Bos taurus PHF5A (PHD finger protein 5A)

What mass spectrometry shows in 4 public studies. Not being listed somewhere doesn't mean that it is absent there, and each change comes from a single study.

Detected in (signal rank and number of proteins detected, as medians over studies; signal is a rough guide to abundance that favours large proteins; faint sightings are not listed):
MDBK cells (Bos taurus with Caprine alphaherpesvirus 1)  no. 1100 of 3100 (1 study)
MDBK cells  no. 1200 of 3100 (1 study)
corpus luteum  no. 1200 of 1700 (1 study)
submandibular gland  no. 1900 of 3100 (1 study)
myoblasts  no. 2700 of 4800 (1 study)